# At3g04560 F7O18.3 protein in Arabidopsis thaliana

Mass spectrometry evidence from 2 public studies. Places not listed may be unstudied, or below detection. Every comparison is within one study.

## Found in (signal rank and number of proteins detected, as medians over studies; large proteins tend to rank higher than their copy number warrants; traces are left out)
  whole plant: rank 5400 of 10000 (1 study)

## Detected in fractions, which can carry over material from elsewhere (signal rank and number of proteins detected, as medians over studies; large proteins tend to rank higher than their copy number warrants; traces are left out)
  seed, polysomes: rank 1700 of 6400 (1 study)
  seed, monosomes: rank 1700 of 5900 (1 study)

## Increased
  Cvi-0 vs Col-0, imbibed seeds, polysomal fraction — seeds of Arabidopsis thaliana accession Cvi-0 vs seeds of Arabidopsis thaliana accession Col-0 — 3.9x (n=3)